# Rattus norvegicus Rcn3, Reticulocalbin-3

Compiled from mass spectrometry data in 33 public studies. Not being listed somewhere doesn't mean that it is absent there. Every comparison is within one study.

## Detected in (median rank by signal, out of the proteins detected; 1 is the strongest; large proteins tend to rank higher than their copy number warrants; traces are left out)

bone marrow mesenchymal stromal cells  rank 290 of 7300 (1 study)
cardiac fibroblasts  rank 200 of 2800 (1 study)
astrocytes  rank 230 of 3700 (1 study)
RCS cells  rank 300 of 3400 (1 study)
atrial cardiomyocytes  rank 540 of 4400 (1 study)
periodontal ligament  rank 210 of 600 (1 study)
cardiomyocyte-neuron co-culture  rank 540 of 2500 (1 study)
ovary  rank 660 of 2400 (1 study)
cardiomyocytes  rank 1000 of 4200 (2 studies, 620 to 1400)
skeletal muscle  rank 960 of 3400 (1 study)
primitive heart tube  rank 1500 of 7100 (1 study)
heart primordium  rank 1500 of 7200 (1 study)
lung  rank 1300 of 5100 (3 studies)
cerebrospinal fluid  rank 620 of 990 (1 study)
R28 cells  rank 1300 of 4200 (1 study)
spleen  rank 1200 of 2600 (1 study)
submandibular gland  rank 1900 of 4700 (1 study)
heart  rank 2300 of 5400 (4 studies, 1300 to 4700)
neurointermediate lobe of pituitary  rank 2900 of 7400 (2 studies, 2100 to 3700)
kidney  rank 3000 of 7300 (3 studies, 2900 to 3700)
trigeminal ganglion  rank 2500 of 4800 (1 study)
heart left ventricle  rank 2100 of 3000 (2 studies, 1900 to 2300)
right atrium  rank 2900 of 5700 (1 study)
PC12 cells  rank 2400 of 3900 (1 study)
testis  rank 2600 of 4200 (2 studies, 1900 to 3400)
left atrium  rank 3100 of 5600 (1 study)
left ventricle  rank 3100 of 5400 (1 study)
right ventricle  rank 3100 of 5300 (1 study)

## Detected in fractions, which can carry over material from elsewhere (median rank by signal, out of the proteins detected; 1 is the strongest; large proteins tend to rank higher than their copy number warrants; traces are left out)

cardiomyocytes, membranes and myofilaments  rank 130 of 1500 (1 study)

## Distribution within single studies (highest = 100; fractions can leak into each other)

skeletal muscle 100, lung 70, kidney 23, testis 19
microvascular fragment spheroids 100, tumor cell spheroids 72, angiotumoroids 48

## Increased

doxorubicin vs saline [hearts of young Sprague-Dawley rats, males and females pooled]: 1.9x (n=6)
NHE6 knockout vs wild type [hippocampus of 8.5-month-old male rats]: 1.4x (n=7)
Tbx18 transduction vs GFP transduction [neonatal rat ventricular myocytes in culture]: 1.9x (n=5)

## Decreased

angiotumoroid (tumor cells plus microvascular fragments) vs microvascular fragment spheroid [angiotumoroids of primary rat breast tumor cells co-cultured with adipose-derived microvascular fragments in low-attachment culture vs spheroids of rat adipose-derived microvascular fragments grown in low-attachment culture]: 2.1x (n=4)
3D spheroid culture vs 2D monolayer culture [primary cells from DMBA-induced mammary tumours of female Wistar rats, expanded in culture]: 1.9x (n=5)

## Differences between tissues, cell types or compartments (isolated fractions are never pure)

cardiac fibroblasts vs cardiomyocytes [Rattus norvegicus]: 3.2x higher (n=3)
kidney vs lung [Rattus norvegicus]: 2.9x lower (n=8, technical repeats)
lung vs kidney [Rattus norvegicus]: 2.8x higher (n=4)
leg muscle vs kidney [Rattus norvegicus]: 4.8x higher (n=4)